PA14_13010 (Methionine ABC transporter substrate-binding protein) in Pseudomonas aeruginosa

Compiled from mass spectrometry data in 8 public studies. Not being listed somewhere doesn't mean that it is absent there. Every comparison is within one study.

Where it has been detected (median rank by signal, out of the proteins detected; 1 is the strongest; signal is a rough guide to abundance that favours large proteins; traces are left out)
pellicle biofilm  no. 130 of 1800 (1 study)
cultured cells  no. 640 of 2600 (7 studies, 350 to 1800)

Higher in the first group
Pseudomonas aeruginosa PA14 cultures | SsoPox W263I lactonase vs inactive SsoPox 5A8 | 5.8-fold (n=4)
Pseudomonas aeruginosa PA14 cultures | SsoPox W263I plus GcL lactonases vs inactive SsoPox 5A8 | 6-fold (n=4)

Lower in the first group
Pseudomonas aeruginosa UCBPP-PA14 cells in MOPS minimal medium | nutrient-replete growth vs 48 h nitrogen starvation | 1.8-fold (n=4)